## Drosophila melanogaster TORIP (LD31235p)

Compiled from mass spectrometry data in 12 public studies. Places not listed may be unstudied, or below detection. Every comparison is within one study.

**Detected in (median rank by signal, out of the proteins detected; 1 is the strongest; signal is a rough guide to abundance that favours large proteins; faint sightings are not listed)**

  embryo: no. 770 of 1600 (1 study)
  male accessory gland: no. 790 of 1500 (1 study)
  prepupa: no. 1800 of 6900 (1 study)
  S2R+ cells: no. 1800 of 4200 (1 study)
  larva: no. 2300 of 5100 (2 studies, 1700 to 2900)
  testis: no. 2500 of 5700 (1 study)
  head: no. 2600 of 5300 (3 studies, 2200 to 2600)

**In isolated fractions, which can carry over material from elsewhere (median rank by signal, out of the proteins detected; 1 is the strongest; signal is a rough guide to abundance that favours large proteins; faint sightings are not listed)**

  L2-4 cells, final pellet: no. 270 of 3300 (1 study)
  L2-4 cells, membranes: no. 940 of 3900 (1 study)

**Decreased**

  P. entomophila infection (16 h) vs uninfected [dissected guts of adult female Drosophila melanogaster]: 2x (n=5)

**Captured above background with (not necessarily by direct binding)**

  Golgi Mgat2-TurboID vs cytosolic V5-TurboID labeling [NeutrAvidin pull-downs of biotinylated proteins from fat body of Drosophila melanogaster larvae 6 h after wing imaginal disc ablation]: 7.9x (n=3)
  ER BirA*G3-ER vs cytosolic V5-TurboID labeling [NeutrAvidin pull-downs of biotinylated proteins from fat body of Drosophila melanogaster larvae 6 h after wing imaginal disc ablation]: 20x (n=3)
  Golgi Mgat2-TurboID vs lacZ without TurboID [NeutrAvidin pull-downs of biotinylated proteins from fat body of Drosophila melanogaster larvae 6 h after wing imaginal disc ablation]: 4.7x (n=3)
  Golgi Mgat2-TurboID vs lacZ without TurboID [NeutrAvidin pull-downs of biotinylated proteins from fat body of non-ablated Drosophila melanogaster larvae, sampled at the 0 h time point]: quantified only in Golgi Mgat2-TurboID (n=3)